At5g52190, At5g52190, Arabidopsis thaliana

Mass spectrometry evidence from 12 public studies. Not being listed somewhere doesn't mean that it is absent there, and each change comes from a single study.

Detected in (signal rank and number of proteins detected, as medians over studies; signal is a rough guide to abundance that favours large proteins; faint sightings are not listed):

* seed — no. 2300 of 7800 (1 study)
* whole plant — no. 2400 of 7700 (2 studies, 2000 to 2900)
* rosette — no. 2400 of 4600 (2 studies, 2100 to 2700)
* seedling — no. 2500 of 4700 (5 studies, 1500 to 2700)
* leaf epidermis — no. 2300 of 3700 (1 study)
* leaf epidermis (Arabidopsis thaliana with Fusarium graminearum) — no. 2200 of 3600 (1 study)
* leaf — no. 2400 of 3700 (1 study)

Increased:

* carbon starvation vs control with carbon, in atg8 nine-gene mutant, in Arabidopsis thaliana plants: 1.6-fold (n=4)

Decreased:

* nitrogen starvation vs control with nitrogen, in Arabidopsis thaliana Col-0 plants: 2.1-fold (n=4)
* nitrogen starvation vs control with nitrogen, in atg5 knockout, in Arabidopsis thaliana plants: 1.7-fold (n=4)
* nitrogen starvation vs control with nitrogen, in atg7 knockout, in Arabidopsis thaliana plants: 1.6-fold (n=4)